## Lipids in caecal contents of germ-free mouse (Mus musculus)

Caecal contents of unstressed adult male germ-free C57BL/6J mice, raised in sterile isolators, were profiled by untargeted LC-MS. The mice served as transported controls in a restraint stress study. This late-eluting fraction captures lipids such as tocopherols, lysophospholipids, acylcarnitines, sphingolipids and plant-derived lipids.

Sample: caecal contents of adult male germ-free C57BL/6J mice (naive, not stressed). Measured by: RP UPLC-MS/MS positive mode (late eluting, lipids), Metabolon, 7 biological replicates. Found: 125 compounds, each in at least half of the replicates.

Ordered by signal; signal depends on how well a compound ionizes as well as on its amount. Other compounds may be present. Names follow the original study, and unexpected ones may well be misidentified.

- alpha-Tocopherol
- alpha-Tocopherol acetate
- Stigmastadienone
- CAR 18:1;DC (tentative)
- LPC 16:0
- CAR 18:2 (tentative)
- gamma-Tocotrienol
- LPC 18:2
- CAR 14:1 (tentative)
- Cer 18:1;O2/16:0
- LPE 18:0
- LPC 18:0
- Linoleoylcholine (tentative)
- Oleoyl ethanolamide
- Phytosphingosine
- Sphingosine
- gamma-Tocopherol or beta-Tocopherol
- CAR 16:0
- LPE 18:2 (tentative)
- PC 16:0/18:2
- LPC 18:1
- CAR 10:1
- CAR 14:0
- Sphinganine
- PC 16:0/18:1
- CAR 16:1 (tentative)
- CAR 12:0
- Palmitoylcholine
- Cholesterol
- CAR 18:1
- MGDG 18:2_18:2 (tentative)
- Sphingadienine
- Oleoylcholine
- Cer 18:0;O2/16:0
- beta-Sitosterol
- Palmitoyl ethanolamide
- LPE P-18:0 (tentative)
- PC 18:2/18:2
- PC 18:0/18:2 (tentative)
- Linolenoyl ethanolamide
- SM 34:1;O2
- PC 18:1/18:2 (tentative)
- DGDG 18:2_18:2 (tentative)
- Protoporphyrin IX
- CAR 18:3 (tentative)
- DGDG 16:0/18:2 (tentative)
- Glycitein
- CAR 12:1
- LPE P-18:1 (tentative)
- LPE 16:0
- alpha-Tocotrienol
- Bilirubin
- Cer 18:0;O3/16:0
- Carotene diol
- delta-Tocopherol
- Campesterol
- PS 18:0_18:1
- SM 18:0;O2/16:0 (tentative)
- CAR 18:0
- CAR 8:0
- LPC P-16:0 (tentative)
- Dehydrophytosphingosine (tentative)
- MGDG 16:0_18:2 (tentative)
- Stearoyl ethanolamide
- PE P-16:0/18:1 (tentative)
- DG 18:2_18:3 (tentative)
- PC 16:0/16:0
- PC 18:0/18:1
- CAR 18:0;DC (tentative)
- Cer 20:1;O2/20:0 (tentative)
- CAR 20:4
- LPE 18:1
- SPH 17:1;O2
- PE 18:0/18:2 (tentative)
- PC 16:0/20:4
- CAR 10:0
- Cholest-4-en-3-one
- PE P-16:0/20:4 (tentative)
- CAR 15:0 (tentative)
- PE P-18:0/20:4 (tentative)
- Cer 18:1;O2/18:0 (tentative)
- PE 18:0/18:1
- Stearoylcholine (tentative)
- MGDG 18:2/18:3 (tentative)
- DG 18:2_18:2 (tentative) | seen in 6 of 7
- PC P-16:0/20:4 (tentative)
- PC 18:0/20:4 | seen in 6 of 7
- Fucosterol
- PE 18:0/20:4
- LPC 18:3 (tentative)
- CAR 11:1
- PE 16:0/18:2
- Biliverdin
- PC P-16:0/18:1 (tentative)
- Cer 18:0;O2/18:0 (tentative)
- DGDG 18:2/18:3 (tentative)
- PC 16:0/16:1 (tentative)
- CAR 10:0;OH
- Retinol
- DG 18:3_18:3 (tentative) | seen in 6 of 7
- PC 18:2/18:3 (tentative) | seen in 5 of 7
- Stigmasterol
- LPC 20:4 (tentative)
- Cer t18:0/18:0 (tentative)
- LPC 16:1 (tentative)
- PC 16:0/18:0
- PC P-16:0/18:2 (tentative) | seen in 6 of 7
- DGDG 16:0/18:3
- Cer 18:2;O2/16:0 (tentative) | seen in 6 of 7
- CAR 18:1;OH
- CAR 17:0 (tentative)
- 3-Ketosphinganine
- PE 16:0/18:1 | seen in 6 of 7
- NAE 22:0 (tentative) | seen in 6 of 7
- Lignoceroyl ethanolamide (tentative)
- SPB 16:1;O2 (tentative)
- Bilirubin (tentative) | seen in 5 of 7
- CAR 20:2 (tentative) | seen in 5 of 7
- DGDG 18:3_18:3 | seen in 5 of 7
- PC 16:0/22:6 | seen in 4 of 7
- Arachidoyl ethanolamide (tentative) | seen in 6 of 7
- CAR 20:1 (tentative) | seen in 4 of 7
- PE 18:1/18:2 (tentative) | seen in 4 of 7
- PE 18:2/18:2 (tentative) | seen in 4 of 7
- CAR 20:0 (tentative) | seen in 5 of 7

Dietary vitamin E, including the chow additive alpha-tocopherol acetate, tops the list. Acylcarnitines and lysophosphatidylcholines rank high as well; these come from the host rather than microbes and may accumulate when no bacteria are present to metabolise them.